# THO complex subunit 7 homolog (Thoc7) in Mus musculus

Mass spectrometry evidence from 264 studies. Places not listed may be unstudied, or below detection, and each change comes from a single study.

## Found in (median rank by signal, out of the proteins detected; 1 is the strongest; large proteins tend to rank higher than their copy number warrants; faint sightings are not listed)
orthotopic ovarian tumor | #480 of 930 (1 study)
hepatoma cells | #1900 of 8600 (1 study)
activated splenocytes | #1500 of 5000 (1 study)
activated CD4+ T cells | #1500 of 4600 (2 studies, 1400 to 1600)
hematopoietic progenitor cells | #1800 of 6600 (1 study)
peritoneal macrophages | #1900 of 6800 (1 study)
Th17 cells | #1800 of 6000 (1 study)
glomerulus | #2000 of 7400 (2 studies, 1400 to 2600)
splenic red pulp macrophages | #2000 of 6400 (1 study)
blood progenitor cells | #2400 of 8300 (1 study)
astrocytes | #2100 of 6200 (1 study)
N9 microglia | #2100 of 6300 (1 study)
pluripotent stem cells | #2300 of 7000 (1 study)
colon epithelium (Mus musculus with Citrobacter rodentium) | #2200 of 6300 (1 study)
cerebral microvessels | #1300 of 2300 (1 study)
NSC-34 cells | #2300 of 6300 (1 study)
immortalized bone marrow-derived macrophages | #2000 of 4800 (4 studies, 1300 to 2900)
dorsal root ganglion | #2800 of 8800 (2 studies, 1800 to 3700)
pancreatic epithelial cells | #2200 of 5400 (1 study)
T cells | #2400 of 6100 (3 studies, 2000 to 3200)
microglia | #2400 of 6100 (8 studies, middle half 1900 to 3100)
posterior presomitic mesoderm | #2600 of 7400 (1 study)
kidney medullary cells | #2000 of 4200 (1 study)
Th2 cells | #2600 of 7200 (2 studies, 2200 to 2900)
dentate gyrus granule cell layer | #1900 of 3700 (1 study)
neural retina | #2200 of 5300 (1 study)
CD4+ T cells | #2600 of 7100 (7 studies, 2000 to 3300)
ovary | #2600 of 6900 (2 studies, 2300 to 2900)
AML12 cells | #2400 of 5800 (2 studies, 2400 to 2500)
embryonic fibroblasts | #2600 of 6400 (17 studies, middle half 2400 to 2900)
CD8+ T cells | #2600 of 6700 (11 studies, middle half 2200 to 2900)
preCFU-E bone marrow progenitors | #2200 of 4400 (1 study)
BV-2 cells | #2800 of 7100 (2 studies)
Neuro-2a cells | #2800 of 7200 (2 studies, 2400 to 3200)
small cell lung cancer cells | #2500 of 5700 (1 study)
colon epithelial cells | #2800 of 6800 (3 studies, 2600 to 3600)
hepatocytes | #2400 of 5300 (2 studies, 2000 to 2900)
lung adenocarcinoma cells | #2500 of 5500 (1 study)
MEF cells | #2400 of 5100 (1 study)
retinal progenitor cells | #2400 of 4700 (1 study)
forebrain excitatory neurons | #2300 of 4700 (1 study)
MH22a cells | #2700 of 6300 (1 study)
somites | #3000 of 7500 (1 study)
anterior presomitic mesoderm | #3000 of 7500 (1 study)
J774A.1 cells | #2700 of 5900 (1 study)
embryonic stem cells | #2600 of 5300 (19 studies, middle half 2300 to 3000)
thymus | #3100 of 7900 (2 studies, 2700 to 3500)
fibroblasts | #2800 of 6400 (2 studies)
primary myoblasts | #2500 of 5000 (2 studies, 2300 to 2700)
preMegE bone marrow progenitors | #2300 of 4200 (1 study)
retina | #2700 of 5800 (5 studies, 2300 to 3300)
bone marrow inflammatory monocytes | #2900 of 6700 (1 study)
naive CD4+ T cells | #2300 of 4200 (2 studies, 2300 to 2400)
lung fibroblasts | #3100 of 7100 (1 study)
mIMCD-3 cells | #2600 of 5100 (2 studies, 2400 to 2800)
marginal zone B cells | #2600 of 4900 (1 study)
splenic marginal zone B cells | #2600 of 4900 (1 study)
cortical astrocytes | #3000 of 6500 (1 study)
MIN6 cells | #3400 of 8300 (1 study)
Hepa 1-6 cells | #3300 of 7800 (1 study)
naive CD8+ T cells | #2600 of 4700 (2 studies, 2400 to 2800)
spleen B cells | #2900 of 5900 (2 studies, 2800 to 3000)
pancreatic cancer organoids | #2700 of 5100 (1 study)
neural stem cells | #2400 of 4000 (1 study)
IMG microglial cells | #3400 of 7700 (2 studies, 3200 to 3500)
macrophages | #2800 of 5500 (2 studies, 2600 to 3100)
intestine | #3400 of 7600 (3 studies, 2900 to 4000)
spinal cord stem cell cultures | #3400 of 7700 (1 study)
Pfa1 cells | #2500 of 4100 (1 study)
cortical GFP-negative cells | #2700 of 4700 (1 study)
cerebellum | #3100 of 6000 (2 studies, 2500 to 3600)
kidney glomerulus | #3800 of 8800 (1 study)
natural killer cells | #2700 of 4600 (2 studies, 2600 to 2900)
neocortex | #2900 of 5100 (1 study)
podocytes | #3500 of 7400 (1 study)
MutuDC cells | #3300 of 6400 (1 study)
NIH-3T3 cells | #3100 of 5800 (4 studies, 2700 to 3600)
Hoxb8 progenitor cells | #2800 of 4800 (1 study)
immortalized macrophages | #2900 of 4900 (1 study)
gastruloids | #2900 of 5000 (1 study)
liver-recruited macrophages | #2800 of 4600 (1 study)
lymph node T cells | #3500 of 7000 (1 study)
embryo | #3200 of 5700 (1 study)
kidney | #3700 of 7700 (6 studies, 1800 to 5000)
cortical neurons | #3200 of 5800 (4 studies, 2600 to 3900)
visceral adipose tissue | #3900 of 8700 (1 study)
blastocyst | #3000 of 5200 (2 studies, 2100 to 4000)
brown adipose tissue | #3500 of 7000 (2 studies, 3300 to 3700)
B16-F10 cells | #3600 of 7400 (1 study)
liver | #3200 of 5700 (21 studies, middle half 2500 to 4600)
diaphragm | #3300 of 6100 (1 study)
GT1-7 cells | #2800 of 4200 (1 study)
bone marrow-derived macrophages | #3400 of 6300 (4 studies, 2300 to 4000)
round spermatids | #3100 of 5200 (1 study)
CGR8 cells | #3300 of 6000 (1 study)
cultured microglia | #3600 of 7000 (1 study)
paw skin | #3600 of 6900 (2 studies, 3400 to 3800)
ML-1 cells | #3700 of 7100 (1 study)
head | #3300 of 5800 (1 study)
intestinal organoids | #3200 of 5300 (2 studies, 2800 to 3600)
iKras PDAC cells | #3200 of 5100 (1 study)
lung neutrophils | #2900 of 4200 (1 study)
E0771 cells | #3400 of 6000 (1 study)
subcutaneous adipose tissue | #4200 of 8700 (1 study)
skin fibroblasts | #3300 of 5400 (1 study)
activated B cells | #4000 of 7800 (2 studies, 3500 to 4500)
large intestine | #3900 of 7300 (1 study)
preosteoclasts | #3400 of 5600 (1 study)
BMA3.1A7 cells | #3400 of 5500 (1 study)
γδT17 cells | #3600 of 6100 (1 study)
testis | #4200 of 8400 (3 studies, 2300 to 5000)
glomeruli | #4600 of 9700 (1 study)
neuroblastoma tumor | #4200 of 8200 (2 studies, 3300 to 5100)
spleen | #4100 of 7800 (8 studies, middle half 3500 to 4800)
spinal cord macrophages | #4300 of 8400 (1 study)
B16 cells | #3500 of 5600 (1 study)
RAW264.7 cells | #3500 of 5500 (2 studies, 3100 to 4000)
cytotoxic T cells | #3900 of 6700 (4 studies, 3200 to 4200)
brain | #4700 of 9400 (3 studies, 4300 to 6100)
B cells | #3800 of 6000 (3 studies, 2000 to 4600)
calvarial osteoblasts | #3400 of 4800 (1 study)
lung tumor | #3600 of 5500 (1 study)
pancreatic islets | #3800 of 5900 (1 study)
hippocampus | #4200 of 7100 (2 studies, 3200 to 5100)
tenocytes | #3900 of 6200 (1 study)
embryo head | #4300 of 7400 (1 study)
C2C12 cells | #4200 of 7200 (1 study)
cerebral cortex | #4000 of 6300 (1 study)
Ba/F3 cells | #3600 of 5300 (2 studies, 3400 to 3900)
intestinal epithelial cells | #4300 of 7300 (1 study)
AML cells | #3800 of 5600 (1 study)
heart | #4000 of 6000 (2 studies, 3000 to 4900)
lung | #4000 of 6300 (7 studies, 300 to 6400)
bEnd.3 cells | #3800 of 5600 (1 study)
kidney tubules | #4200 of 6600 (1 study)
muscle stem cells | #4000 of 5900 (2 studies, 3300 to 4800)
liver sinusoidal endothelial cells | #4300 of 6500 (1 study)
forebrain | #4700 of 7600 (1 study)
pelvis | #4200 of 6100 (1 study)
bone marrow | #4700 of 7600 (2 studies, 4200 to 5200)
pancreas | #4800 of 7900 (1 study)
mast cells | #4500 of 6600 (1 study)
stomach | #4900 of 7700 (2 studies, 4400 to 5400)
pancreatic cancer cells | #4700 of 7100 (1 study)
colon | #5400 of 8800 (3 studies, 4600 to 6100)
primary neurons | #5800 of 9200 (1 study)

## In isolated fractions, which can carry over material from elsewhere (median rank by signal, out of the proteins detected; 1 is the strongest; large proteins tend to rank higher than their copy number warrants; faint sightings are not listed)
liver, pericentric heterochromatin | #200 of 2100 (1 study)
brain, pericentric heterochromatin | #290 of 2800 (1 study)
liver, nucleus | #300 of 2800 (1 study)
embryonic fibroblasts, chromatin gradient fraction 2 | #420 of 1900 (1 study)
forebrain excitatory neurons, nucleus | #470 of 2100 (1 study)
brain, nucleus | #580 of 3100 (1 study)
embryonic stem cells, nucleus | #1100 of 6700 (1 study)
embryonic stem cells, nuclear extract | #1000 of 3800 (1 study)
small intestinal epithelial cells, cytosol | #1200 of 4900 (1 study)
pluripotent stem cells, chromatin | #1400 of 5600 (1 study)
embryonic stem cells, chromatin | #1700 of 7900 (1 study)
mesothelial cells, membranes | #1500 of 6000 (1 study)
C2C12 cells, nucleus | #1600 of 5800 (1 study)
brain microvessels, microvascular fragments | #2400 of 9100 (1 study)
kidney, nuclear extract | #2100 of 7200 (1 study)

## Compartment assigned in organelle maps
nucleus | liver

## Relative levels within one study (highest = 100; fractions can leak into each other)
microglia 100, BV-2 cells 29, cultured microglia 11
dorsal root ganglion 100, paw skin 37, sciatic nerve 14, dorsal spinal cord 9
fractions of neural stem cells: nucleus 100, cytosol 19, whole 17
cerebellum 100, olfactory bulb 87, hippocampus 63, frontal cortex 62, down to septum 40

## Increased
wild-type C. rodentium-attached cells (6 dpi) vs uninfected — EpCAM+ colonic epithelial cells sorted from distal colon of C57BL/6 mice — 1.4x (n=3)
CRM12 C. rodentium-attached cells (6 dpi) vs uninfected — EpCAM+ colonic epithelial cells sorted from distal colon of C57BL/6 mice — 1.4x (n=3)
CYLD-deficient vs wild-type, day 4 of reprogramming — mouse embryonic fibroblasts and early iPSC colonies during reprogramming with Yamanaka factors — 1.5x (n=3)
LPS (24 h) vs untreated, in MARCKS knockout cells — immortalized mouse macrophages with CRISPR MARCKS knockout — 1.9x (n=3)
round spermatids vs late diplotene spermatocytes — sorted male germ cells from mouse testis — 1.7x (n=3)
zygotene vs leptotene spermatocytes — sorted male germ cells from mouse testis — quantified only in Zygotene (n=3)

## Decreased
day 4 neutrophils vs day 0 progenitors, control cells — neutrophils differentiated from mouse Hoxb8 cells for 4 days vs mouse Hoxb8 cell-derived progenitors, before differentiation — 1.7x (n=3)
4 weeks vs 1 week of age — kidney of C57BL/6J mice — 1.7x (n=10)
postnatal day 10 vs day 5 — oocytes isolated from mouse ovaries — 1.5x (n=6)
beta-cell Vps41 knockout vs floxed control — pancreatic islets of female mice — 1.7x (n=3)
IFN-γ and LPS (24 h) vs untreated — mouse RAW264.7 macrophage cell line — 3x (n=3, technical repeats)
early pachytene vs zygotene spermatocytes — sorted male germ cells from mouse testis — 10x (n=3)

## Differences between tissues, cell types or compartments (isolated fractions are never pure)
cerebellum vs frontal cortex — Mus musculus — 1.6x higher (n=8)
dorsal spinal cord vs dorsal root ganglia — Mus musculus — 11x lower (n=6)
lung vs liver, ZT7 — Mus musculus nuclear extract — 2.7x lower (n=3)
nucleus vs whole cell input — mouse neural stem cells — 5.9x higher (n=4)
nucleus vs cytosol — mouse neural stem cells — 4.8x higher (n=4)